Homo sapiens Pecanex-like protein 3 (PCNX3) [Q9H6A9]

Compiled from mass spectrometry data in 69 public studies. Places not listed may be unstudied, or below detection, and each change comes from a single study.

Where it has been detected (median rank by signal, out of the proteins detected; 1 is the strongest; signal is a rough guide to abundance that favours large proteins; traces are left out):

  temporal cortex [rank 1100 of 5300 (1 study)]
  KM12SM cells [rank 1500 of 6700 (1 study)]
  KM12C cells [rank 1800 of 6800 (1 study)]
  GAMG cells [rank 2000 of 6600 (1 study)]
  D283 Med cells [rank 2800 of 9600 (1 study)]
  Flp-In T-REx 293 cells [rank 3000 of 8300 (1 study)]
  1321N1 cells [rank 3500 of 11000 (1 study)]
  RKO cells [rank 3000 of 5900 (1 study)]
  U2OS cells [rank 3400 of 7200 (2 studies, 2200 to 4600)]
  LNCaP cells [rank 3400 of 6300 (1 study)]
  OE33 cells [rank 3500 of 5500 (1 study)]
  KBM-7 cells [rank 4100 of 7500 (1 study)]
  H4 cells [rank 3500 of 5100 (1 study)]
  NCI-H929 cells [rank 4500 of 8500 (1 study)]
  HepG2 cells [rank 4500 of 8200 (3 studies, 2800 to 4600)]
  HEK293 cells [rank 4300 of 7000 (3 studies, 3700 to 6700)]
  SU.86.86 cells [rank 4600 of 7900 (1 study)]
  HT-1080 cells [rank 5000 of 8900 (1 study)]
  JJN-3 cells [rank 4900 of 8400 (1 study)]
  kidney tubular epithelial cells [rank 5100 of 9200 (1 study)]
  MDA-MB-231 cells [rank 4200 of 6200 (1 study)]
  BT-20 cells [rank 4800 of 8100 (1 study)]
  N/TERT-1 keratinocytes [rank 4500 of 6900 (1 study)]
  MCF7 cells [rank 4900 of 8300 (5 studies, 2800 to 5300)]
  COR-L24 cells [rank 5100 of 8500 (1 study)]
  enteroids [rank 4400 of 6300 (1 study)]
  proximal tubular epithelial cells [rank 4400 of 6400 (1 study)]
  fibroblasts [rank 5000 of 7600 (1 study)]
  OVCAR-3 cells [rank 4900 of 7300 (1 study)]
  MDA-MB-468 cells [rank 6100 of 11000 (1 study)]
  A549 cells (Homo sapiens with Influenza A virus) [rank 5500 of 8600 (1 study)]
  KYSE-270 cells [rank 5500 of 8300 (1 study)]
  PANC-1 cells [rank 5600 of 8400 (1 study)]
  HaCaT cells [rank 5700 of 8400 (1 study)]
  HEK293T cells [rank 6200 of 9600 (3 studies, 3900 to 6900)]
  foreskin fibroblasts [rank 6000 of 8800 (1 study)]
  PSN1 cells [rank 6100 of 8900 (1 study)]
  IMR-90 cells [rank 6100 of 8800 (1 study)]
  embryonic stem cells [rank 6200 of 8900 (1 study)]
  HCT116 cells [rank 7100 of 11000 (1 study)]
  LS180 cells [rank 7600 of 11000 (1 study)]

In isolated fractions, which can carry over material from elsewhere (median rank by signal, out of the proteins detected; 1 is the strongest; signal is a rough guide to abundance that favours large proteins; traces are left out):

  A549 cells, early endosomes (Homo sapiens with Influenza A virus) [rank 1100 of 7400 (1 study)]
  A549 cells, late endosomes (Homo sapiens with Influenza A virus) [rank 1400 of 7200 (1 study)]

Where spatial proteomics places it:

  plasma membrane [U2OS cells, HEK293 cells, SGBS adipocytes, SGBS preadipocytes]

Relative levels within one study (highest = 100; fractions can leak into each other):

  pleura cancer cell lines 100, upper aerodigestive tract cancer cell lines 83, pancreas cancer cell lines 79, endometrium cancer cell lines 78, down to haematopoietic and lymphoid cancer cell lines 43
  fractions of HEK293T cells: REEP5-positive ER membrane vesicles 100, microsomes 35, whole 12
  fractions of HEK293T cells: SEC61b-positive ER membrane vesicles 100, microsomes 48, whole 25

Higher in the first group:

  LYSET knockout vs wild type [lysosomes purified from human HEK293T cells]: 3.4-fold (n=3)
  CD44 siRNA knockdown vs control [human Hs578T breast cancer cells]: 1.3-fold (n=3)
  day 12 vs day 0 of neuronal differentiation [H9 human embryonic stem cells differentiating into induced neurons by NGN2 induction]: 1.3-fold (n=2)
  day 17 of differentiation vs day 0 [human induced pluripotent stem cells differentiated into keratinocytes in culture]: 2-fold (n=5)
  day 3 of neuronal differentiation vs undifferentiated iPSCs [human KOLF2.1J iPSCs differentiated into neurons in culture]: 1.5-fold (n=5)
  day 7 of neuronal differentiation vs undifferentiated iPSCs [human KOLF2.1J iPSCs differentiated into neurons in culture]: 1.7-fold (n=5)
  day 21 of neuronal differentiation vs undifferentiated iPSCs [human KOLF2.1J iPSCs differentiated into neurons in culture]: 1.9-fold (n=5)
  day 28 of neuronal differentiation vs undifferentiated iPSCs [human KOLF2.1J iPSCs differentiated into neurons in culture]: 3.3-fold (n=5)
  day 9 of differentiation vs day 0 iPSCs [human Ff-I01 iPSCs differentiated into hepatocyte-like cells in 2D culture]: 1.6-fold (n=3)
  day 11 of differentiation vs day 0 iPSCs [human Ff-I01 iPSCs differentiated into hepatocyte-like cells in 2D culture]: 1.8-fold (n=3)
  day 13 of differentiation vs day 0 iPSCs [human Ff-I01 iPSCs differentiated into hepatocyte-like cells in 2D culture]: 2.2-fold (n=3)
  day 17 of differentiation vs day 0 iPSCs [human Ff-I01 iPSCs differentiated into hepatocyte-like cells in 2D culture]: 4.2-fold (n=2)
  day 21 of differentiation vs day 0 iPSCs [human Ff-I01 iPSCs differentiated into hepatocyte-like cells in 2D culture]: 2.3-fold (n=3)
  5 uM brequinar (24 h) vs DMSO [human PaTu-8988T pancreatic cancer cells]: 1.4-fold (n=3)
  BCH-HSP-C01 vs DMSO vehicle, in AP4B1 knockout cells [retinoic acid-differentiated human SH-SY5Y neuroblastoma cells]: quantified only in KO C01 (n=6)

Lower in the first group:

  covalent PIN1 inhibitor CL41 vs DMSO [cultured human cells]: 1.7-fold (n=2)
  5 µM FRB44 vs untreated [patient-derived GNS166 glioma stem cells cultured as adherent neural stem cell cultures]: 1.7-fold (n=4)
  hypoxia (1% O2, 1 week) vs normoxia (21% O2) [human HEK293 wild-type cells]: 2.2-fold (n=3)
  doxycycline-induced SPG7 E409Q vs uninduced (DMSO) [human HEK cells with inducible His-tagged SPG7]: 1.6-fold (n=5)
  narciclasine (24 h) vs DMSO [human HMC3 microglial cells]: 1.5-fold (n=3)
  Inflachromene (5 days) vs untreated [proliferative early-passage human IMR90 lung fibroblasts]: 2.1-fold (n=3)
  Ngn2-induced neurons (18 days) vs hiPSCs [human hiPSC-derived Ngn2-induced neurons vs human hiPSCs]: 2.9-fold (n=2)
  day 7 of neuronal induction vs undifferentiated iPSCs [human iPSC-derived cells carrying doxycycline-inducible NGN2, cultured feeder-free]: 1.9-fold (n=3)
  day 14 of neuronal induction vs undifferentiated iPSCs [human iPSC-derived cells carrying doxycycline-inducible NGN2, cultured feeder-free]: 1.6-fold (n=3)
  chronic BRAF-inhibitor resistant vs parental, both DMSO-treated [human K029A melanoma cells]: 1.3-fold (n=3)
  compound T (48 h) vs DMSO [human PC3 cells]: 1.7-fold (n=3)
  10 µM TBBPA vs DMSO (8 days) [in vitro differentiated human SGBS adipocytes]: quantified only in DMSO 8 days (n=4)
  10 µM TBBPS vs DMSO (8 days) [in vitro differentiated human SGBS adipocytes]: 1.9-fold (n=4)
  10 µM TCBPA vs DMSO (8 days) [in vitro differentiated human SGBS adipocytes]: quantified only in DMSO 8 days (n=4)
  500 nM decitabine vs untreated [human SKOV3-IP1 ovarian cancer cells]: quantified only in control (n=3)

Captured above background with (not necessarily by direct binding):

  HA-SARS-CoV-2 N pull-down vs control pull-down [anti-HA pull-downs from human A549 cells expressing HA-tagged viral proteins]: quantified only in SARS2 N (n=4)
  PRICKLE3 miniTurboID vs miniTurboID alone [streptavidin pull-downs of biotinylated proteins from human HEK293 T-REx cells expressing miniTurboID-V5]: 4.9-fold (n=5)

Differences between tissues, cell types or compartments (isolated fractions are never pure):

  microsomes vs cell lysate [human HEK293T cells expressing cleavable epitope-tagged SEC61b]: 1.8-fold higher (n=3)

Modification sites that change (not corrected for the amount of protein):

  S127 phosphorylation (Q9H6A9): 30 min anti-IgM stimulation vs unstimulated, both with DMSO solvent [human BL-2 Burkitt lymphoma cells]: 1.7-fold higher (n=2)
  S1697 phosphorylation (Q9H6A9): 10% serum (10 min) vs untreated [human ML-1 cells]: 7.9-fold lower (n=4)
  S171 phosphorylation (Q9H6A9): 10% serum (10 min) vs untreated [human DLD-1 cells]: 2.3-fold lower (n=4)
  S171 phosphorylation (Q9H6A9): 10% serum (10 min) vs untreated [human HaCaT cells]: 4.3-fold lower (n=4)
  S171 phosphorylation (Q9H6A9): 10% serum (10 min) vs untreated [human MIA PaCa-2 cells]: 2.3-fold lower (n=4)
  S1909 phosphorylation (Q9H6A9): Salmonella infection for 2 h vs 30 min [human HCT116 cells]: 1.6-fold lower (n=3)
  S1953 phosphorylation (Q9H6A9): brigatinib (2.5 µM, 24 h) vs untreated [human OVCAR-8 ovarian cancer cells]: 1.5-fold higher (n=3)
  S1955 phosphorylation (Q9H6A9): MRTX1257 (72 h) vs DMSO [human NCI-H358 lung cancer cells]: 1.4-fold higher (n=4)
  S244 phosphorylation (Q9H6A9): 10% serum (10 min) vs untreated [human HaCaT cells]: 2-fold higher (n=4)
  S246 phosphorylation (Q9H6A9): brigatinib (2.5 µM, 1 h) vs untreated [human OVCAR-8 ovarian cancer cells]: 1.7-fold lower (n=3)
  S246 phosphorylation (Q9H6A9): brigatinib (2.5 µM, 24 h) vs untreated [human OVCAR-8 ovarian cancer cells]: 1.9-fold lower (n=3)
  S246 phosphorylation (Q9H6A9): vvDD-IL2 vaccinia virus infection vs mock [human PANC-1 pancreatic carcinoma cells]: 1.5-fold lower (n=4)
  S287 phosphorylation (Q9H6A9): CT45 siRNA vs control siRNA, untreated [human 59M ovarian cancer cells]: 1.6-fold lower (n=4)
  S287 phosphorylation (Q9H6A9): CT45 siRNA vs control siRNA, carboplatin [human 59M ovarian cancer cells]: 1.7-fold lower (n=4)
  S287 phosphorylation (Q9H6A9): MRTX1257 (72 h) vs DMSO [human NCI-H358 lung cancer cells]: 1.4-fold higher (n=4)
  S287 phosphorylation (Q9H6A9): USP7 inhibitor (4 h) vs untreated [human retinal pigment epithelial cells]: 1.3-fold lower (n=2)
  S287 phosphorylation (Q9H6A9): okadaic acid vs untreated [human retinal pigment epithelial cells]: 1.3-fold lower (n=3)
  S287 phosphorylation (Q9H6A9): 4 days vs 0 min of differentiation [human pluripotent stem cells differentiating into cerebral organoids]: 1.7-fold higher (n=4)
  S287 phosphorylation (Q9H6A9): 8 days vs 0 min of differentiation [human pluripotent stem cells differentiating into cerebral organoids]: 1.8-fold higher (n=4)
  S312 phosphorylation (Q9H6A9): 30 min anti-IgM stimulation vs unstimulated, both with DMSO solvent [human BL-2 Burkitt lymphoma cells]: 1.6-fold higher (n=2)
  S392 phosphorylation (Q9H6A9): 30 min anti-IgM stimulation vs unstimulated, both with DMSO solvent [human BL-2 Burkitt lymphoma cells]: 1.8-fold higher (n=2)
  S392 phosphorylation (Q9H6A9): 10% serum (10 min) vs untreated [human BT-474 cells]: 7.1-fold lower (n=4)
  S392 phosphorylation (Q9H6A9): 10% serum (10 min) vs untreated [human ML-1 cells]: 1.5-fold lower (n=4)
  S428 phosphorylation (Q9H6A9): CRP-XL (10 µg/ml, 5 min) vs resting [washed blood platelets from healthy adult volunteers]: 1.5-fold lower (n=5)
  S493 phosphorylation (Q9H6A9): cisplatin for 24 h vs untreated, V5-CT45 cells [human OVCAR5 ovarian cancer cells]: quantified only in CT45 cisplatin 24h (n=4)
  S505 phosphorylation (Q9H6A9): 10% serum (10 min) vs untreated [human BT-474 cells]: 1.9-fold lower (n=4)
  S505 phosphorylation (Q9H6A9): 10% serum (10 min) vs untreated [human cardiac myocytes (HCM) in culture]: 1.9-fold lower (n=4)
  S505 phosphorylation (Q9H6A9): 10% serum (10 min) vs untreated [human DLD-1 cells]: 2.9-fold higher (n=4)
  S505 phosphorylation (Q9H6A9): 10% serum (10 min) vs untreated [human HaCaT cells]: 3-fold higher (n=4)
  S505 phosphorylation (Q9H6A9): vvDD-IL2 vaccinia virus infection vs mock [human PANC-1 pancreatic carcinoma cells]: 2.1-fold higher (n=4)